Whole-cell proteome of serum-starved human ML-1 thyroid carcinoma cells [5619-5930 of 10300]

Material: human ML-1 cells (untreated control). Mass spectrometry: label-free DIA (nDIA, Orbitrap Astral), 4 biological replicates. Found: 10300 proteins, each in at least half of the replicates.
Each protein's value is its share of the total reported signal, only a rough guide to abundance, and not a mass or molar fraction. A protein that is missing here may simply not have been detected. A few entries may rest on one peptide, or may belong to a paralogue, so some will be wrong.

Gene,Protein,Abundance (ppm)
RPL26L1,Ribosomal protein uL24-like,13
EP300,Histone acetyltransferase p300,13
PALMD,Palmdelphin,13
PHF3,PHD finger protein 3,13
B4GAT1,"Beta-1,4-glucuronyltransferase 1",13
CMIP,C-Maf-inducing protein,13
KIF1A,Kinesin-like protein KIF1A,13
LETMD1,LETM1 domain-containing protein 1,13
RERE,Arginine-glutamic acid dipeptide repeats protein,13
TNRC6B,Trinucleotide repeat-containing gene 6B protein,13
ZNF703,Zinc finger protein 703,13
ARHGEF18,Rho guanine nucleotide exchange factor 18,13
RBCK1,RanBP-type and C3HC4-type zinc finger-containing protein 1,13
PHRF1,PHD and RING finger domain-containing protein 1,13
ZNRF2,E3 ubiquitin-protein ligase ZNRF2,13
ATG101,Autophagy-related protein 101,13
BRIP1,Fanconi anemia group J protein,13
FAM98C,Protein FAM98C,13
GNA12,Guanine nucleotide-binding protein subunit alpha-12,13
ERCC6,DNA excision repair protein ERCC-6,13
SCYL3,Protein-associating with the carboxyl-terminal domain of ezrin,13
NRBF2,Nuclear receptor-binding factor 2,13
FBXO38,F-box only protein 38,13
PDPK1,3-phosphoinositide-dependent protein kinase 1,13
H2BC20P/H2BC19P,Putative histone H2B type 2-C,13
MED27,Mediator of RNA polymerase II transcription subunit 27,13
B4GALNT1,"Beta-1,4 N-acetylgalactosaminyltransferase 1",13
MAN2A2,Alpha-mannosidase 2x,13
SELENOH,Selenoprotein H,13
TBPL1,TATA box-binding protein-like 1,13
P4HTM,Transmembrane prolyl 4-hydroxylase,13
HKDC1,Hexokinase HKDC1,13
ACAD10,Acyl-CoA dehydrogenase family member 10,13
ZNF292,Zinc finger protein 292,13
DGKA,Diacylglycerol kinase alpha,13
TFDP1,Transcription factor Dp-1,13
MCOLN1,Mucolipin-1,13
C1orf198,Uncharacterized protein C1orf198,13
RHBDD3,Rhomboid domain-containing protein 3,13
TTC28,Tetratricopeptide repeat protein 28,13
PCDHGA11,Protocadherin gamma-A11,13
MRFAP1,MORF4 family-associated protein 1,13
DIO1,Type I iodothyronine deiodinase,13
NME4,"Nucleoside diphosphate kinase, mitochondrial",13
ARL6,ADP-ribosylation factor-like protein 6,13
COX19,Cytochrome c oxidase assembly protein COX19,13
CSPG4,Chondroitin sulfate proteoglycan 4,13
RNF25,E3 ubiquitin-protein ligase RNF25,13
HMGN2,Non-histone chromosomal protein HMG-17,13
TCTN3,Tectonic-3,13
KDM4B,Lysine-specific demethylase 4B,13
PRADC1,Protease-associated domain-containing protein 1,13
MMACHC,Cyanocobalamin reductase / alkylcobalamin dealkylase,13
ZNF281,Zinc finger protein 281,13
TMEM9,Proton-transporting V-type ATPase complex assembly regulator TMEM9,13
BBS7,BBSome complex member BBS7,13
MPP2,MAGUK p55 subfamily member 2,13
TMEM132A,Transmembrane protein 132A,13
FTL,Ferritin light chain,13
ANTXR1,Anthrax toxin receptor 1,13
NAXD,ATP-dependent (S)-NAD(P)H-hydrate dehydratase,13
GPX3,Glutathione peroxidase 3,13
ROMO1,Reactive oxygen species modulator 1,13
TSPAN3,Tetraspanin-3,13
WDR19,WD repeat-containing protein 19,13
LRRC8D,Volume-regulated anion channel subunit LRRC8D,13
LGMN,Legumain,13
MED19,Mediator of RNA polymerase II transcription subunit 19,13
DNAJB2,DnaJ homolog subfamily B member 2,13
MED16,Mediator of RNA polymerase II transcription subunit 16,13
ATP11A,Phospholipid-transporting ATPase IH,13
TRMU,Mitochondrial tRNA-specific 2-thiouridylase 1,13
CERS6,Ceramide synthase 6,13
LIMK1,LIM domain kinase 1,13
MTFMT,"Methionyl-tRNA formyltransferase, mitochondrial",13
WDR35,WD repeat-containing protein 35,13
GDF15,Growth/differentiation factor 15,13
SNX11,Sorting nexin-11,13
SRGAP1,SLIT-ROBO Rho GTPase-activating protein 1,13
ETV6,Transcription factor ETV6,13
SH3BP2,SH3 domain-binding protein 2,13
CD320,CD320 antigen,13
CD82,CD82 antigen,13
ITGA4,Integrin alpha-4,13
IFRD2,Interferon-related developmental regulator 2,13
CLEC16A,Protein CLEC16A,13
JAM3,Junctional adhesion molecule C,13
EHMT2,Histone-lysine N-methyltransferase EHMT2,13
PARP10,Protein mono-ADP-ribosyltransferase PARP10,13
SFT2D3,Vesicle transport protein SFT2C,13
PGM5,Phosphoglucomutase-like protein 5,13
SLIT3,Slit homolog 3 protein,13
RASSF8,Ras association domain-containing protein 8,13
KDM4F,Probable lysine-specific demethylase 4F,13
NSMCE4A,Non-structural maintenance of chromosomes element 4 homolog A,13
SLC8A1,Sodium/calcium exchanger 1,13
STK17B,Serine/threonine-protein kinase 17B,13
MSRB2,"Methionine-R-sulfoxide reductase B2, mitochondrial",13
USF1,Upstream stimulatory factor 1,13
RIOX1,Ribosomal oxygenase 1,13
POT1,Protection of telomeres protein 1,13
GAS6,Growth arrest-specific protein 6,13
ARL5B,ADP-ribosylation factor-like protein 5B,13
ZDHHC3,Palmitoyltransferase ZDHHC3,13
TGFBRAP1,Transforming growth factor-beta receptor-associated protein 1,13
TRAPPC10,Trafficking protein particle complex subunit 10,13
SEZ6L2,Seizure 6-like protein 2,13
FZD6,Frizzled-6,13
PTPN2,Tyrosine-protein phosphatase non-receptor type 2,13
GRAMD1A,Protein Aster-A,13
CGN,Cingulin,13
RAPGEF6,Rap guanine nucleotide exchange factor 6,13
TUT4,Terminal uridylyltransferase 4,13
TIFA,TRAF-interacting protein with FHA domain-containing protein A,13
MMP2,72 kDa type IV collagenase,13
NCOR1,Nuclear receptor corepressor 1,13
PHAF1,Phagosome assembly factor 1,13
ZMAT2,Zinc finger matrin-type protein 2,13
STAMBPL1,AMSH-like protease,13
EIF5A2,Eukaryotic translation initiation factor 5A-2,13
EDRF1,Erythroid differentiation-related factor 1,13
MAPK4,Mitogen-activated protein kinase 4,13
SHCBP1,SHC SH2 domain-binding protein 1,13
MTMR12,Myotubularin-related protein 12,13
LYNX1,Ly-6/neurotoxin-like protein 1,13
NAT9,Alpha/beta-tubulin-N-acetyltransferase 9,13
VAMP2,Vesicle-associated membrane protein 2,13
ZNF217,Zinc finger protein 217,13
ZNF384,Zinc finger protein 384,13
BRD7,Bromodomain-containing protein 7,13
NAA30,N-alpha-acetyltransferase 30,13
GALT,Galactose-1-phosphate uridylyltransferase,13
SPTY2D1,Protein SPT2 homolog,13
AASS,"Alpha-aminoadipic semialdehyde synthase, mitochondrial",13
NUDT12,NAD-capped RNA hydrolase NUDT12,13
TRIM38,E3 ubiquitin-protein ligase TRIM38,13
TMEM181,Transmembrane protein 181,13
CAAP1,Caspase activity and apoptosis inhibitor 1,13
RNF220,E3 ubiquitin-protein ligase RNF220,13
KDM3A,Lysine-specific demethylase 3A,13
YIPF1,Protein YIPF1,13
SEPTIN3,Neuronal-specific septin-3,13
EVL,Ena/VASP-like protein,13
L3HYPDH,Trans-3-hydroxy-L-proline dehydratase,13
FARS2,"Phenylalanine--tRNA ligase, mitochondrial",13
BIN3,Bridging integrator 3,13
SNX24,Sorting nexin-24,13
IQSEC2,IQ motif and SEC7 domain-containing protein 2,13
POLR2M,DNA-directed RNA polymerase II subunit GRINL1A,13
VMA22,Vacuolar ATPase assembly protein VMA22,13
DPYSL5,Dihydropyrimidinase-related protein 5,13
HEATR6,HEAT repeat-containing protein 6,13
SLC25A29,Mitochondrial basic amino acids transporter,13
SPG11,Spatacsin,13
PACSIN3,Protein kinase C and casein kinase substrate in neurons protein 3,13
PDRG1,p53 and DNA damage-regulated protein 1,13
SLC1A3,Excitatory amino acid transporter 1,13
WDR73,Integrator complex assembly factor WDR73,13
CCNH,Cyclin-H,13
NOCT,Nocturnin,13
LRCH3,DISP complex protein LRCH3,13
STX8,Syntaxin-8,13
NSD3,Histone-lysine N-methyltransferase NSD3,12
ARHGEF16,Rho guanine nucleotide exchange factor 16,12
TNRC18,Trinucleotide repeat-containing gene 18 protein,12
TNFRSF10B,Tumor necrosis factor receptor superfamily member 10B,12
CNIH1,Protein cornichon homolog 1,12
TRMT11,tRNA (guanine(10)-N(2))-methyltransferase TRMT11,12
CDH17,Cadherin-17,12
MAP3K7,Mitogen-activated protein kinase kinase kinase 7,12
TBX3,T-box transcription factor TBX3,12
PIK3R2,Phosphatidylinositol 3-kinase regulatory subunit beta,12
MAFG,Transcription factor MafG,12
MICALL2,MICAL-like protein 2,12
CYP4F11,Cytochrome P450 4F11,12
MAN2B2,Epididymis-specific alpha-mannosidase,12
JUNB,Transcription factor JunB,12
AMFR,E3 ubiquitin-protein ligase AMFR,12
CHD2,Chromodomain-helicase-DNA-binding protein 2,12
RAMACL,RNA guanine-N7 methyltransferase-activating subunit-like protein,12
NFXL1,NF-X1-type zinc finger protein NFXL1,12
GOLGA1,Golgin subfamily A member 1,12
TRAPPC8,Trafficking protein particle complex subunit 8,12
ENGASE,Cytosolic endo-beta-N-acetylglucosaminidase,12
CCNB2,G2/mitotic-specific cyclin-B2,12
KDM1B,Lysine-specific histone demethylase 2,12
ERF,ETS domain-containing transcription factor ERF,12
ZFAND6,AN1-type zinc finger protein 6,12
STAT5B,Signal transducer and activator of transcription 5B,12
UBE2E2,Ubiquitin-conjugating enzyme E2 E2,12
DHX34,Probable ATP-dependent RNA helicase DHX34,12
CDAN1,Codanin-1,12
TCF20,Transcription factor 20,12
CDKN2B,Cyclin-dependent kinase 4 inhibitor B,12
CEP44,Centrosomal protein of 44 kDa,12
ING4,Inhibitor of growth protein 4,12
ESS2,Splicing factor ESS-2 homolog,12
C19orf12,Protein C19orf12,12
SSH1,Protein phosphatase Slingshot homolog 1,12
APOBEC3C,DNA dC->dU-editing enzyme APOBEC-3C,12
C1D,Nuclear nucleic acid-binding protein C1D,12
CLIC3,Chloride intracellular channel protein 3,12
NOS1AP,Carboxyl-terminal PDZ ligand of neuronal nitric oxide synthase protein,12
RASAL2,Ras GTPase-activating protein nGAP,12
GDPGP1,GDP-D-glucose phosphorylase 1,12
TAF5,Transcription initiation factor TFIID subunit 5,12
DGAT1,Diacylglycerol O-acyltransferase 1,12
SPC25,Kinetochore protein Spc25,12
FYCO1,FYVE and coiled-coil domain-containing protein 1,12
TPRG1L,Tumor protein p63-regulated gene 1-like protein,12
AP4B1,AP-4 complex subunit beta-1,12
VPS72,Vacuolar protein sorting-associated protein 72 homolog,12
TCP11L1,T-complex protein 11-like protein 1,12
MARK3,MAP/microtubule affinity-regulating kinase 3,12
TRIM3,Tripartite motif-containing protein 3,12
LRRC8E,Volume-regulated anion channel subunit LRRC8E,12
LENG8,Leukocyte receptor cluster member 8,12
TMEM63A,Mechanosensitive cation channel TMEM63A,12
SLC7A2,Cationic amino acid transporter 2,12
ENOSF1,Mitochondrial enolase superfamily member 1,12
TCF12,Transcription factor 12,12
SIK3,Serine/threonine-protein kinase SIK3,12
SUSD5,Sushi domain-containing protein 5,12
OPHN1,Oligophrenin-1,12
DCUN1D3,DCN1-like protein 3,12
EEF1AKMT4,EEF1A lysine methyltransferase 4,12
TSPAN13,Tetraspanin-13,12
CCPG1,Cell cycle progression protein 1,12
AP4M1,AP-4 complex subunit mu-1,12
PLAU,Urokinase-type plasminogen activator,12
PRPF18,Pre-mRNA-splicing factor 18,12
CNEP1R1,Nuclear envelope phosphatase-regulatory subunit 1,12
ZBED1,E3 SUMO-protein ligase ZBED1,12
NXT1,NTF2-related export protein 1,12
KIF15,Kinesin-like protein KIF15,12
ZDHHC17,Palmitoyltransferase ZDHHC17,12
CDK13,Cyclin-dependent kinase 13,12
HDAC8,Histone deacetylase 8,12
PANX1,Pannexin-1,12
MPHOSPH6,M-phase phosphoprotein 6,12
TTPAL,Alpha-tocopherol transfer protein-like,12
CDH4,Cadherin-4,12
MYO5B,Unconventional myosin-Vb,12
PYROXD2,Pyridine nucleotide-disulfide oxidoreductase domain-containing protein 2,12
ALKBH6,Probable RNA/DNA demethylase ALKBH6,12
SORT1,Sortilin,12
TRIAP1,TP53-regulated inhibitor of apoptosis 1,12
STN1,CST complex subunit STN1,12
RPUSD3,Mitochondrial mRNA pseudouridine synthase RPUSD3,12
XPR1,Solute carrier family 53 member 1,12
GSE1,Genetic suppressor element 1,12
BSCL2,Seipin,12
CAPN7,Calpain-7,12
MTERF3,"Transcription termination factor 3, mitochondrial",12
APOL3,Apolipoprotein L3,12
POLR3K,DNA-directed RNA polymerase III subunit RPC10,12
ALS2,Alsin,12
NCAPD3,Condensin-2 complex subunit D3,12
SAP30,Histone deacetylase complex subunit SAP30,12
POLR2I,DNA-directed RNA polymerase II subunit RPB9,12
PSMG3,Proteasome assembly chaperone 3,12
COL4A2,Collagen alpha-2(IV) chain,12
CIAO3,Cytosolic iron-sulfur assembly component 3,12
EPHX2,Bifunctional epoxide hydrolase 2,12
MTRR,Methionine synthase reductase,12
DAB2,Disabled homolog 2,12
COA4,"Cytochrome c oxidase assembly factor 4 homolog, mitochondrial",12
CNNM4,Metal transporter CNNM4,12
GPSM1,G-protein-signaling modulator 1,12
LMF1,Lipase maturation factor 1,12
SLC25A21,Mitochondrial 2-oxodicarboxylate carrier,12
FDX2,"Ferredoxin-2, mitochondrial",12
METTL15,12S rRNA N(4)-cytidine methyltransferase METTL15,12
EXOG,"Nuclease EXOG, mitochondrial",12
INSR,Insulin receptor,12
IFT122,Intraflagellar transport protein 122 homolog,12
RASA3,Ras GTPase-activating protein 3,12
BAG1,BAG family molecular chaperone regulator 1,12
CCDC117,Coiled-coil domain-containing protein 117,12
TIMMDC1,"Complex I assembly factor TIMMDC1, mitochondrial",12
C3orf38,Uncharacterized protein C3orf38,12
PMS1,PMS1 protein homolog 1,12
BBX,HMG box transcription factor BBX,12
TRPC4AP,Short transient receptor potential channel 4-associated protein,12
GPRC5B,G-protein coupled receptor family C group 5 member B,12
SIPA1L1,Signal-induced proliferation-associated 1-like protein 1,12
GCFC2,Intron Large complex component GCFC2,12
PDCD2,Programmed cell death protein 2,12
EEF1AKMT2,EEF1A lysine methyltransferase 2,12
DUS3L,tRNA-dihydrouridine(47) synthase [NAD(P)(+)]-like,12
DESI1,Desumoylating isopeptidase 1,12
UNC13D,Protein unc-13 homolog D,12
LRRC4B,Leucine-rich repeat-containing protein 4B,12
MPP7,MAGUK p55 subfamily member 7,12
ZC3H8,Zinc finger CCCH domain-containing protein 8,12
OPTN,Optineurin,12
SMC5,Structural maintenance of chromosomes protein 5,12
BBLN,Bublin coiled-coil protein,12
MMP24OS,Protein MMP24OS,12
NCOA2,Nuclear receptor coactivator 2,12
SELENOM,Selenoprotein M,12
AGAP1,"Arf-GAP with GTPase, ANK repeat and PH domain-containing protein 1",12
ALG9,"Alpha-1,2-mannosyltransferase ALG9",12
IFT140,Intraflagellar transport protein 140 homolog,12
JAK1,Tyrosine-protein kinase JAK1,12
COL14A1,Collagen alpha-1(XIV) chain,12
NANP,N-acylneuraminate-9-phosphatase,12
AP3S2,AP-3 complex subunit sigma-2,12
THBD,Thrombomodulin,12
EPHB4,Ephrin type-B receptor 4,12
NFRKB,Nuclear factor related to kappa-B-binding protein,12
EMSY,BRCA2-interacting transcriptional repressor EMSY,12